**SAE1 (SUMO1 activating enzyme subunit 1), Canis lupus [A0A5F4CU55]**

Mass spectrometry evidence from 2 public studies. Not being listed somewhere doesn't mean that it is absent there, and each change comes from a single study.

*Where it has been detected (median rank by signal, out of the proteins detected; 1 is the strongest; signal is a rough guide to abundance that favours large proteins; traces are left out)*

SI-6 cells (Canis lupus familiaris with Influenza A virus): rank 550 of 1300 (1 study)
MDCK cells (Canis lupus familiaris with Influenza A virus): rank 550 of 1300 (1 study)
endothelial colony-forming cells: rank 1700 of 7200 (1 study)